Macaca mulatta NRN1, Neuritin 1 [A0A1D5QRG7]

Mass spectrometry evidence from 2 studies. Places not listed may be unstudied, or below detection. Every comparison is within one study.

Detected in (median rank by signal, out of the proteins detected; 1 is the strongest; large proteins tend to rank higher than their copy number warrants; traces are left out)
cerebrospinal fluid [rank 420 of 750 (1 study)]
supramarginal gyrus [rank 1400 of 6200 (1 study)]
superior temporal gyrus [rank 1400 of 6000 (1 study)]
frontal pole [rank 1400 of 6000 (1 study)]
hippocampus [rank 2200 of 5800 (1 study)]
hypothalamus [rank 3800 of 6100 (1 study)]